# PP_1418 – Tricarboxylate transport protein TctC in Pseudomonas putida

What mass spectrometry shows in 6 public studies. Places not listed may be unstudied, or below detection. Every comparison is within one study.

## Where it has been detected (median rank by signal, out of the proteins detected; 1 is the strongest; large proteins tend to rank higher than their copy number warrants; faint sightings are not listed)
• cultured cells; rank 1000 of 2000 (5 studies, 930 to 1400)

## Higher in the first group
• Pseudomonas putida KT2440 wild-type cells carrying plasmid pTE518 | 1 g/L isoprenol vs glucose | 2.1-fold (n=2)

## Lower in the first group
• Pseudomonas putida KT2440 CRISPRi strains engineered for isoprenol production | CRISPRi PP_0368+PP_0812+PP_0815+PP_2136 vs control strain | quantified only in control (n=3)
• Pseudomonas putida KT2440 CRISPRi strains engineered for isoprenol production | CRISPRi PP_0813+PP_0814+PP_0815 vs control strain | quantified only in control (n=3)
• Pseudomonas putida KT2440 cells | 0.5 uM PQQ vs DMSO, start-phase culture | 4.3-fold (n=4)
• Pseudomonas putida KT2440 cells | 50 uM PQQ vs DMSO, start-phase culture | 7.2-fold (n=4)